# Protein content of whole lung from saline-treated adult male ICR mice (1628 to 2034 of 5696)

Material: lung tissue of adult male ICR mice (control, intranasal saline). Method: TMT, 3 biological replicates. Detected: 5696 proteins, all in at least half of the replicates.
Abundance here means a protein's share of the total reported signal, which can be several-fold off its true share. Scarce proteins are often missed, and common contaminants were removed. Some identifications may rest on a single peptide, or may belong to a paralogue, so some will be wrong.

- Ptgr2, Prostaglandin reductase 2	0.012%
- Sorbs3, Vinexin	0.012%
- Cul3, Cullin-3	0.012%
- Stam, Signal transducing adapter molecule 1	0.012%
- Pon2, Serum paraoxonase/arylesterase 2	0.012%
- Ssrp1, FACT complex subunit SSRP1	0.012%
- Atp11a, Phospholipid-transporting ATPase IH	0.012%
- Prmt1, Protein arginine N-methyltransferase 1	0.012%
- Rcn1, Reticulocalbin-1	0.012%
- Sarnp, SAP domain-containing ribonucleoprotein	0.012%
- Gda, Guanine deaminase	0.012%
- Golm1, Golgi membrane protein 1	0.012%
- Susd2, Sushi domain-containing protein 2	0.012%
- Ide, Insulin-degrading enzyme	0.012%
- Aldh1l1, Cytosolic 10-formyltetrahydrofolate dehydrogenase	0.012%
- Bckdha, 2-oxoisovalerate dehydrogenase subunit alpha, mitochondrial	0.012%
- Arhgef6, Rho guanine nucleotide exchange factor 6	0.012%
- Arfip1, Arfaptin-1	0.012%
- Cmpk1, UMP-CMP kinase	0.012%
- Psmb3, Proteasome subunit beta type-3	0.012%
- Thoc1, THO complex subunit 1	0.012%
- Ndufb5, NADH dehydrogenase [ubiquinone] 1 beta subcomplex subunit 5, mitochondrial	0.012%
- Pgp, Glycerol-3-phosphate phosphatase	0.012%
- Rps15, Small ribosomal subunit protein uS19	0.012%
- Ccdc22, Coiled-coil domain-containing protein 22	0.012%
- Uqcrh, Cytochrome b-c1 complex subunit 6, mitochondrial	0.012%
- Kcnab2, Voltage-gated potassium channel subunit beta-2	0.012%
- Git2, ARF GTPase-activating protein GIT2	0.012%
- Ambp, Protein AMBP	0.012%
- Smap1, Stromal membrane-associated protein 1	0.012%
- Fetub, Fetuin-B	0.012%
- Ppm1f, Protein phosphatase 1F	0.012%
- Macroh2a2, Core histone macro-H2A.2	0.012%
- Mtch1, Mitochondrial carrier homolog 1	0.012%
- Pbrm1, Protein polybromo-1	0.012%
- G3bp1, Ras GTPase-activating protein-binding protein 1	0.012%
- Dhrs1, Dehydrogenase/reductase SDR family member 1	0.012%
- Acsl1, Long-chain-fatty-acid--CoA ligase 1	0.012%
- Rab5c, Ras-related protein Rab-5C	0.012%
- Slc34a2, Sodium-dependent phosphate transport protein 2B	0.012%
- Mug2, Murinoglobulin-2	0.012%
- Uba2, SUMO-activating enzyme subunit 2	0.012%
- Septin4, Septin-4	0.012%
- Oxsr1, Serine/threonine-protein kinase OSR1	0.012%
- Ech1, Delta(3,5)-Delta(2,4)-dienoyl-CoA isomerase, mitochondrial	0.012%
- Matr3, Matrin-3	0.012%
- Hdac1, Histone deacetylase 1	0.012%
- Nudt3, Diphosphoinositol polyphosphate phosphohydrolase 1	0.012%
- Dkc1, H/ACA ribonucleoprotein complex subunit DKC1	0.012%
- Ano6, Anoctamin-6	0.012%
- Cryab, Alpha-crystallin B chain	0.012%
- Wipf3, WAS/WASL-interacting protein family member 3	0.012%
- Snx18, Sorting nexin-18	0.012%
- Slc25a11, Mitochondrial 2-oxoglutarate/malate carrier protein	0.012%
- Inpp5a, Inositol polyphosphate-5-phosphatase A	0.012%
- Ptpn11, Tyrosine-protein phosphatase non-receptor type 11	0.012%
- Smarca5, SWI/SNF-related matrix-associated actin-dependent regulator of chromatin subfamily A member 5	0.012%
- Pcnp, PEST proteolytic signal-containing nuclear protein	0.012%
- Arrb2, Beta-arrestin-2	0.012%
- Ighm, Immunoglobulin heavy constant mu	0.012%
- Akr7a2, Aflatoxin B1 aldehyde reductase member 2	0.012%
- Got1, Aspartate aminotransferase, cytoplasmic	0.012%
- Nck1, SH2/SH3 adapter protein Nck1	0.012%
- Ddx17, Probable ATP-dependent RNA helicase DDX17	0.012%
- Ralgapa1, Ral GTPase-activating protein subunit alpha-1	0.012%
- Dhx9, ATP-dependent RNA helicase A	0.012%
- Epb41l1, Band 4.1-like protein 1	0.012%
- Ctps1, CTP synthase 1	0.012%
- Flot2, Flotillin-2	0.012%
- Emc2, ER membrane protein complex subunit 2	0.012%
- Nedd8, Ubiquitin-like protein NEDD8	0.012%
- Aimp1, Aminoacyl tRNA synthase complex-interacting multifunctional protein 1	0.012%
- Ndufa9, NADH dehydrogenase [ubiquinone] 1 alpha subcomplex subunit 9, mitochondrial	0.012%
- Gls, Glutaminase kidney isoform, mitochondrial	0.012%
- Rnasek, Ribonuclease kappa	0.012%
- Nol3, Nucleolar protein 3	0.012%
- Wipf1, WAS/WASL-interacting protein family member 1	0.012%
- Txn2, Thioredoxin, mitochondrial	0.012%
- Bcat2, Branched-chain-amino-acid aminotransferase, mitochondrial	0.012%
- Lmbrd1, Lysosomal cobalamin transport escort protein LMBD1	0.012%
- Upf1, Regulator of nonsense transcripts 1	0.012%
- Nfia, Nuclear factor 1 A-type	0.012%
- Cspg4, Chondroitin sulfate proteoglycan 4	0.012%
- Tbc1d2b, TBC1 domain family member 2B	0.012%
- Tmem30a, Cell cycle control protein 50A	0.012%
- Elob, Elongin-B	0.012%
- Ppp1r12c, Protein phosphatase 1 regulatory subunit 12C	0.012%
- Sec23ip, SEC23-interacting protein	0.012%
- Ncaph, Condensin complex subunit 2	0.012%
- Cdc42ep4, Cdc42 effector protein 4	0.012%
- Memo1, Protein MEMO1	0.012%
- Atp5mf, ATP synthase F(0) complex subunit f, mitochondrial	0.012%
- Rabgap1, Rab GTPase-activating protein 1	0.012%
- Cd93, Complement component C1q receptor	0.012%
- Tmem33, Transmembrane protein 33	0.012%
- Gabpa, GA-binding protein alpha chain	0.012%
- Cbx5, Chromobox protein homolog 5	0.012%
- Pmpca, Mitochondrial-processing peptidase subunit alpha	0.012%
- Aplp2, Amyloid beta precursor like protein 2	0.012%
- Plscr4, Phospholipid scramblase 4	0.012%
- Hmox2, Heme oxygenase 2	0.012%
- Rtcb, RNA-splicing ligase RtcB homolog	0.012%
- Psmb9, Proteasome subunit beta type-9	0.012%
- Ndufc2, NADH dehydrogenase [ubiquinone] 1 subunit C2	0.012%
- Mecp2, Methyl-CpG-binding protein 2	0.012%
- Tbcel, Tubulin-specific chaperone cofactor E-like protein	0.012%
- Trappc1, Trafficking protein particle complex subunit 1	0.012%
- Ptgfrn, Prostaglandin F2 receptor negative regulator	0.012%
- Tns3, Tensin-3	0.012%
- Cbr3, Carbonyl reductase [NADPH] 3	0.012%
- Ctbp2, C-terminal-binding protein 2	0.012%
- Tacc1, Transforming acidic coiled-coil-containing protein 1	0.012%
- Akr1b8, Aldose reductase-related protein 2	0.012%
- Lrrfip2, Leucine-rich repeat flightless-interacting protein 2	0.012%
- Sec16a, Protein transport protein Sec16A	0.012%
- Cryz, Quinone oxidoreductase	0.012%
- Eif3m, Eukaryotic translation initiation factor 3 subunit M	0.012%
- Cse1l, Exportin-2	0.012%
- Adsl, Adenylosuccinate lyase	0.012%
- Gde1, Glycerophosphodiester phosphodiesterase 1	0.011%
- Smarce1, SWI/SNF-related matrix-associated actin-dependent regulator of chromatin subfamily E member 1	0.011%
- Renbp, N-acylglucosamine 2-epimerase	0.011%
- Chmp2a, Charged multivesicular body protein 2a	0.011%
- Golga3, Golgin subfamily A member 3	0.011%
- Smarcb1, SWI/SNF-related matrix-associated actin-dependent regulator of chromatin subfamily B member 1	0.011%
- Gngt2, Guanine nucleotide-binding protein G(I)/G(S)/G(O) subunit gamma-T2	0.011%
- Rmdn1, Regulator of microtubule dynamics protein 1	0.011%
- Pfkm, ATP-dependent 6-phosphofructokinase, muscle type	0.011%
- Spcs1, Signal peptidase complex subunit 1	0.011%
- Pdlim5, PDZ and LIM domain protein 5	0.011%
- Agpat3, 1-acyl-sn-glycerol-3-phosphate acyltransferase gamma	0.011%
- Vav1, Proto-oncogene vav	0.011%
- Eif2b2, Translation initiation factor eIF2B subunit beta	0.011%
- Acat2, Acetyl-CoA acetyltransferase, cytosolic	0.011%
- Bag1, BAG family molecular chaperone regulator 1	0.011%
- Nhlrc2, NHL repeat-containing protein 2	0.011%
- Dad1, Dolichyl-diphosphooligosaccharide--protein glycosyltransferase subunit DAD1	0.011%
- Camk1d, Calcium/calmodulin-dependent protein kinase type 1D	0.011%
- Fkbp9, Peptidyl-prolyl cis-trans isomerase FKBP9	0.011%
- Vtn, Vitronectin	0.011%
- Sec14l4, SEC14-like protein 4	0.011%
- Caprin1, Caprin-1	0.011%
- Clasp2, CLIP-associating protein 2	0.011%
- Vps25, Vacuolar protein-sorting-associated protein 25	0.011%
- Stxbp6, Syntaxin-binding protein 6	0.011%
- Pip4k2a, Phosphatidylinositol 5-phosphate 4-kinase type-2 alpha	0.011%
- Exoc7, Exocyst complex component 7	0.011%
- Abhd14b, Putative protein-lysine deacylase ABHD14B	0.011%
- Sdhc, Succinate dehydrogenase cytochrome b560 subunit, mitochondrial	0.011%
- Hras, GTPase HRas	0.011%
- Vasp, Vasodilator-stimulated phosphoprotein	0.011%
- Sptlc2, Serine palmitoyltransferase 2	0.011%
- Glrx3, Glutaredoxin-3	0.011%
- Rbm39, RNA-binding protein 39	0.011%
- Adss2, Adenylosuccinate synthetase isozyme 2	0.011%
- Slc39a7, Zinc transporter SLC39A7	0.011%
- Ptpa, Serine/threonine-protein phosphatase 2A activator	0.011%
- Alcam, CD166 antigen	0.011%
- Lyn, Tyrosine-protein kinase Lyn	0.011%
- Tacc2, Transforming acidic coiled-coil-containing protein 2	0.011%
- Akt1, RAC-alpha serine/threonine-protein kinase	0.011%
- Rcsd1, CapZ-interacting protein	0.011%
- Myzap, Myocardial zonula adherens protein	0.011%
- Prune1, Exopolyphosphatase PRUNE1	0.011%
- Igfbp7, Insulin-like growth factor-binding protein 7	0.011%
- Commd3, COMM domain-containing protein 3	0.011%
- Map1s, Microtubule-associated protein 1S	0.011%
- Srsf5, Serine/arginine-rich splicing factor 5	0.011%
- Prps2, Ribose-phosphate pyrophosphokinase 2	0.011%
- Kit, Mast/stem cell growth factor receptor Kit	0.011%
- Mtrex, Exosome RNA helicase MTR4	0.011%
- Pfas, Phosphoribosylformylglycinamidine synthase	0.011%
- Fxr1, RNA-binding protein FXR1	0.011%
- Rpe, Ribulose-phosphate 3-epimerase	0.011%
- Fmnl1, Formin-like protein 1	0.011%
- Skt, Sickle tail protein	0.011%
- Plrg1, Pleiotropic regulator 1	0.011%
- Aars1, Alanine--tRNA ligase, cytoplasmic	0.011%
- Ap1s1, AP-1 complex subunit sigma-1A	0.011%
- Ddah1, N(G),N(G)-dimethylarginine dimethylaminohydrolase 1	0.011%
- Fam3c, Protein FAM3C	0.011%
- Eif3k, Eukaryotic translation initiation factor 3 subunit K	0.011%
- Rbm8a, RNA-binding protein 8A	0.011%
- Daam1, Disheveled-associated activator of morphogenesis 1	0.011%
- Kng1, Kininogen-1	0.011%
- Sf3a1, Splicing factor 3A subunit 1	0.011%
- Aldh3a2, Aldehyde dehydrogenase family 3 member A2	0.011%
- Rangap1, Ran GTPase-activating protein 1	0.011%
- Srpra, Signal recognition particle receptor subunit alpha	0.011%
- Slc39a4, Zinc transporter ZIP4	0.011%
- Wdfy4, WD repeat- and FYVE domain-containing protein 4	0.011%
- Nme1, Nucleoside diphosphate kinase A	0.011%
- Tfam, Transcription factor A, mitochondrial	0.011%
- Gm12250, Interferon-gamma-inducible GTPase 10	0.011%
- Mtch2, Mitochondrial carrier homolog 2	0.011%
- Adi1, Acireductone dioxygenase	0.011%
- Mink1, Misshapen-like kinase 1	0.011%
- Synpo, Synaptopodin	0.011%
- Dhx15, ATP-dependent RNA helicase DHX15	0.011%
- Acap2, Arf-GAP with coiled-coil, ANK repeat and PH domain-containing protein 2	0.011%
- Gp5, Platelet glycoprotein V	0.011%
- Lsm2, U6 snRNA-associated Sm-like protein LSm2	0.011%
- Cyb5a, Cytochrome b5	0.011%
- Trappc6b, Trafficking protein particle complex subunit 6B	0.011%
- Anp32e, Acidic leucine-rich nuclear phosphoprotein 32 family member E	0.011%
- Ccdc93, Coiled-coil domain-containing protein 93	0.011%
- Igf2r, Cation-independent mannose-6-phosphate receptor	0.011%
- Bsg, Basigin	0.011%
- Usp7, Ubiquitin carboxyl-terminal hydrolase 7	0.011%
- Slc16a1, Monocarboxylate transporter 1	0.011%
- U2af1, Splicing factor U2AF 35 kDa subunit	0.011%
- Tmem63b, Mechanosensitive cation channel TMEM63B	0.011%
- Lrrc59, Leucine-rich repeat-containing protein 59	0.011%
- Nop58, Nucleolar protein 58	0.011%
- Mb, Myoglobin	0.011%
- Cbx1, Chromobox protein homolog 1	0.011%
- Eif1a, Eukaryotic translation initiation factor 1A	0.011%
- Hagh, Hydroxyacylglutathione hydrolase, mitochondrial	0.011%
- Nek9, Serine/threonine-protein kinase Nek9	0.011%
- Vrk1, Serine/threonine-protein kinase VRK1	0.011%
- Psme3, Proteasome activator complex subunit 3	0.011%
- Cstf2, Cleavage stimulation factor subunit 2	0.011%
- Znf207, BUB3-interacting and GLEBS motif-containing protein ZNF207	0.011%
- Mat2b, Methionine adenosyltransferase 2 subunit beta	0.011%
- Acp6, Lysophosphatidic acid phosphatase type 6	0.011%
- Hmgn5, High mobility group nucleosome-binding domain-containing protein 5	0.011%
- Scarf2, Scavenger receptor class F member 2	0.011%
- Olfml3, Olfactomedin-like protein 3	0.011%
- Dbnl, Drebrin-like protein	0.011%
- Ap3m1, AP-3 complex subunit mu-1	0.011%
- Cdc42ep1, Cdc42 effector protein 1	0.011%
- Srprb, Signal recognition particle receptor subunit beta	0.011%
- Napa, Alpha-soluble NSF attachment protein	0.011%
- Ptgs1, Prostaglandin G/H synthase 1	0.011%
- Gfus, GDP-L-fucose synthase	0.011%
- Syngr2, Synaptogyrin-2	0.011%
- Rrm1, Ribonucleoside-diphosphate reductase large subunit	0.011%
- Bola2, BolA-like protein 2	0.011%
- Anxa11, Annexin A11	0.011%
- Braf, Serine/threonine-protein kinase B-raf	0.011%
- Psmb5, Proteasome subunit beta type-5	0.011%
- Itgal, Integrin alpha-L	0.011%
- Coro2b, Coronin-2B	0.011%
- Pnpt1, Polyribonucleotide nucleotidyltransferase 1, mitochondrial	0.011%
- Mindy1, Ubiquitin carboxyl-terminal hydrolase MINDY-1	0.011%
- Nif3l1, NIF3-like protein 1	0.011%
- Rap2b, Ras-related protein Rap-2b	0.011%
- Ca8, Carbonic anhydrase-related protein	0.011%
- Dync1i2, Cytoplasmic dynein 1 intermediate chain 2	0.011%
- Ric8a, Chaperone Ric-8A	0.011%
- Cdk5, Cyclin-dependent kinase 5	0.011%
- Baiap2, BAR/IMD domain-containing adapter protein 2	0.011%
- Hnrnpul1, Heterogeneous nuclear ribonucleoprotein U-like protein 1	0.011%
- Cfb, Complement factor B	0.011%
- Mxra8, Matrix remodeling-associated protein 8	0.011%
- Nmral1, NmrA-like family domain-containing protein 1	0.011%
- Wdr37, WD repeat-containing protein 37	0.011%
- Chmp1a, Charged multivesicular body protein 1a	0.011%
- Cetn2, Centrin-2	0.011%
- Ap3b1, AP-3 complex subunit beta-1	0.011%
- Cst3, Cystatin-C	0.011%
- Lsm8, U6 snRNA-associated Sm-like protein LSm8	0.011%
- Psmf1, Proteasome inhibitor PI31 subunit	0.011%
- Pir, Pirin	0.011%
- Cnp, 2',3'-cyclic-nucleotide 3'-phosphodiesterase	0.011%
- Tnpo3, Transportin-3	0.011%
- Usp15, Ubiquitin carboxyl-terminal hydrolase 15	0.011%
- Btf3l4, Transcription factor BTF3 homolog 4	0.011%
- Nucb1, Nucleobindin-1	0.011%
- Tspan14, Tetraspanin-14	0.011%
- Tor1aip1, Torsin-1A-interacting protein 1	0.011%
- Mlec, Malectin	0.011%
- Srsf9, Serine/arginine-rich splicing factor 9	0.011%
- Fbln1, Fibulin-1	0.011%
- Dync1li2, Cytoplasmic dynein 1 light intermediate chain 2	0.011%
- Tpd52, Tumor protein D52	0.011%
- Clip1, CAP-Gly domain-containing linker protein 1	0.011%
- Psmc3, 26S proteasome regulatory subunit 6A	0.011%
- Atp11c, Phospholipid-transporting ATPase 11C	0.011%
- Cnot3, CCR4-NOT transcription complex subunit 3	0.011%
- Atad1, Outer mitochondrial transmembrane helix translocase	0.011%
- Stx12, Syntaxin-12	0.011%
- Arf4, ADP-ribosylation factor 4	0.011%
- Ppp2ca, Serine/threonine-protein phosphatase 2A catalytic subunit alpha isoform	0.011%
- Wasf2, Actin-binding protein WASF2	0.011%
- Fen1, Flap endonuclease 1	0.011%
- Stx4, Syntaxin-4	0.011%
- Specc1, Cytospin-B	0.011%
- Cdkn2c, Cyclin-dependent kinase 4 inhibitor C	0.011%
- Vwf, von Willebrand factor	0.011%
- Nek7, Serine/threonine-protein kinase Nek7	0.011%
- Rida, 2-iminobutanoate/2-iminopropanoate deaminase	0.011%
- Myl9, Myosin regulatory light polypeptide 9	0.011%
- F2, Prothrombin	0.011%
- Eln, Elastin	0.01%
- Epn2, Epsin-2	0.01%
- Papss1, Bifunctional 3'-phosphoadenosine 5'-phosphosulfate synthase 1	0.01%
- Sf3b1, Splicing factor 3B subunit 1	0.01%
- Sacm1l, Phosphatidylinositol-3-phosphatase SAC1	0.01%
- Psmc6, 26S proteasome regulatory subunit 10B	0.01%
- Rad23a, UV excision repair protein RAD23 homolog A	0.01%
- Ctps2, CTP synthase 2	0.01%
- Hyou1, Hypoxia up-regulated protein 1	0.01%
- Acadsb, Short/branched chain specific acyl-CoA dehydrogenase, mitochondrial	0.01%
- Dera, Deoxyribose-phosphate aldolase	0.01%
- Pspc1, Paraspeckle component 1	0.01%
- Gulp1, PTB domain-containing engulfment adapter protein 1	0.01%
- Nfib, Nuclear factor 1 B-type	0.01%
- Itpr1, Inositol 1,4,5-trisphosphate-gated calcium channel ITPR1	0.01%
- Spag9, C-Jun-amino-terminal kinase-interacting protein 4	0.01%
- Ssr4, Translocon-associated protein subunit delta	0.01%
- Ifi202, Interferon-activable protein 202	0.01%
- Prkar1a, cAMP-dependent protein kinase type I-alpha regulatory subunit	0.01%
- Hdac2, Histone deacetylase 2	0.01%
- Sirt2, NAD-dependent protein deacetylase sirtuin-2	0.01%
- Gstk1, Glutathione S-transferase kappa 1	0.01%
- Sord, Sorbitol dehydrogenase	0.01%
- Eef1e1, Eukaryotic translation elongation factor 1 epsilon-1	0.01%
- Hspb8, Heat shock protein beta-8	0.01%
- Psma4, Proteasome subunit alpha type-4	0.01%
- Efemp2, EGF-containing fibulin-like extracellular matrix protein 2	0.01%
- Tspan9, Tetraspanin-9	0.01%
- Rraga, Ras-related GTP-binding protein A	0.01%
- Shtn1, Shootin-1	0.01%
- Ece1, Endothelin-converting enzyme 1	0.01%
- Cdc5l, Cell division cycle 5-like protein	0.01%
- Nt5c2, Cytosolic purine 5'-nucleotidase	0.01%
- Nes, Nestin	0.01%
- Hdlbp, Vigilin	0.01%
- Uap1, UDP-N-acetylhexosamine pyrophosphorylase	0.01%
- Eif6, Eukaryotic translation initiation factor 6	0.01%
- Dock4, Dedicator of cytokinesis protein 4	0.01%
- P01864, Ig gamma-2A chain C region secreted form	0.01%
- Nup98, Nuclear pore complex protein Nup98-Nup96	0.01%
- Wdr5, WD repeat-containing protein 5	0.01%
- Col1a1, Collagen alpha-1(I) chain	0.01%
- Myo6, Unconventional myosin-VI	0.01%
- Spta1, Spectrin alpha chain, erythrocytic 1	0.01%
- Dtx3l, E3 ubiquitin-protein ligase DTX3L	0.01%
- Nr3c1, Glucocorticoid receptor	0.01%
- Dennd4c, DENN domain-containing protein 4C	0.01%
- Vps35, Vacuolar protein sorting-associated protein 35	0.01%
- Crot, Peroxisomal carnitine O-octanoyltransferase	0.01%
- Ube2k, Ubiquitin-conjugating enzyme E2 K	0.01%
- Ergic3, Endoplasmic reticulum-Golgi intermediate compartment protein 3	0.01%
- Gfpt1, Glutamine--fructose-6-phosphate aminotransferase [isomerizing] 1	0.01%
- Mybbp1a, Myb-binding protein 1A	0.01%
- Cd44, CD44 antigen	0.01%
- Serpinf2, Alpha-2-antiplasmin	0.01%
- Cnpy4, Protein canopy homolog 4	0.01%
- Atxn2l, Ataxin-2-like protein	0.01%
- Irf2bpl, Probable E3 ubiquitin-protein ligase IRF2BPL	0.01%
- Fkbp5, Peptidyl-prolyl cis-trans isomerase FKBP5	0.01%
- Mob2, MOB kinase activator 2	0.01%
- Ssr2, Translocon-associated protein subunit beta	0.01%
- Elmo2, Engulfment and cell motility protein 2	0.01%
- Commd5, COMM domain-containing protein 5	0.01%
- U2surp, U2 snRNP-associated SURP motif-containing protein	0.01%
- Nova2, RNA-binding protein Nova-2	0.01%
- Ddx42, ATP-dependent RNA helicase DDX42	0.01%
- Synm, Synemin	0.01%
- Cpsf6, Cleavage and polyadenylation specificity factor subunit 6	0.01%
- Rbm5, RNA-binding protein 5	0.01%
- Tnpo1, Transportin-1	0.01%
- Ppp2r5e, Serine/threonine-protein phosphatase 2A 56 kDa regulatory subunit epsilon isoform	0.01%
- Lnpk, Endoplasmic reticulum junction formation protein lunapark	0.01%
- Cmtr1, Cap-specific mRNA (nucleoside-2'-O-)-methyltransferase 1	0.01%
- Epb41, Protein 4.1	0.01%
- Hexa, Beta-hexosaminidase subunit alpha	0.01%
- Gusb, Beta-glucuronidase	0.01%
- Vamp7, Vesicle-associated membrane protein 7	0.01%
- Actbl2, Beta-actin-like protein 2	0.01%
- Ythdf3, YTH domain-containing family protein 3	0.01%
- Itih2, Inter-alpha-trypsin inhibitor heavy chain H2	0.01%
- Slc16a10, Monocarboxylate transporter 10	0.01%
- Ahsp, Alpha-hemoglobin-stabilizing protein	0.01%
- Otud7b, OTU domain-containing protein 7B	0.01%
- Mtmr9, Myotubularin-related protein 9	0.01%
- Smad4, Mothers against decapentaplegic homolog 4	0.01%
- Dip2b, Disco-interacting protein 2 homolog B	0.01%
- Stk25, Serine/threonine-protein kinase 25	0.01%
- Nasp, Nuclear autoantigenic sperm protein	0.01%
- Lactb, Serine beta-lactamase-like protein LACTB, mitochondrial	0.01%
- Map3k20, Mitogen-activated protein kinase kinase kinase 20	0.0099%
- Emc7, Endoplasmic reticulum membrane protein complex subunit 7	0.0099%
- Agfg1, Arf-GAP domain and FG repeat-containing protein 1	0.0099%
- Znf22, Zinc finger protein 22	0.0099%
- Tbcb, Tubulin-folding cofactor B	0.0099%
- Ndufa10, NADH dehydrogenase [ubiquinone] 1 alpha subcomplex subunit 10, mitochondrial	0.0099%
- Itga6, Integrin alpha-6	0.0099%
- Hsd17b8, (3R)-3-hydroxyacyl-CoA dehydrogenase	0.0099%
- Srsf10, Serine/arginine-rich splicing factor 10	0.0099%
- Apmap, Adipocyte plasma membrane-associated protein	0.0099%
- Cetn3, Centrin-3	0.0099%
- Lars1, Leucine--tRNA ligase, cytoplasmic	0.0099%
- Bcs1l, Mitochondrial chaperone BCS1	0.0099%
- Ankfy1, Rabankyrin-5	0.0099%
- Gnb4, Guanine nucleotide-binding protein subunit beta-4	0.0099%
- Polr2b, DNA-directed RNA polymerase II subunit RPB2	0.0099%
- Rheb, GTP-binding protein Rheb	0.0099%
- Tcerg1, Transcription elongation regulator 1	0.0099%
- Gna11, Guanine nucleotide-binding protein subunit alpha-11	0.0099%
- Ndufs5, NADH dehydrogenase [ubiquinone] iron-sulfur protein 5	0.0099%
- Cdc73, Parafibromin	0.0099%
- Ppm1a, Protein phosphatase 1A	0.0098%
- Dhx29, ATP-dependent RNA helicase DHX29	0.0098%
- Cd63, CD63 antigen	0.0098%